PA3958 Endonuclease/exonuclease/phosphatase domain-containing protein in Pseudomonas aeruginosa

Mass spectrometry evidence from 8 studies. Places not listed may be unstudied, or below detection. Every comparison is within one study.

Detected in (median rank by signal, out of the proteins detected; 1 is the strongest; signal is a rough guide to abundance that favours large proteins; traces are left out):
cultured cells (Pseudomonas aeruginosa with Pseudomonas phage WCHPA-P1)	rank 980 of 3400 (1 study)
cultured cells	rank 1900 of 3500 (6 studies, 1000 to 2200)
cultured cells (Pseudomonas aeruginosa with Pseudomonas phage phiKZ)	rank 1900 of 3000 (2 studies, 1800 to 1900)

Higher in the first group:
Pseudomonas aeruginosa clinical isolate LESB58 grown in cation-adjusted Mueller-Hinton broth | carbenicillin (4 h) vs untreated 4 h control | 3.5× (n=4)
Pseudomonas aeruginosa cultured in LB medium to early stationary phase | oxaborole-resistant mutant 5 vs wild type | 1.7× (n=4)
Pseudomonas aeruginosa cultured in LB medium to early stationary phase | oxaborole-resistant mutant 7 vs wild type | 1.9× (n=4)
Pseudomonas aeruginosa cultured in LB medium to early stationary phase | oxaborole-resistant mutant 11 vs wild type | 2× (n=4)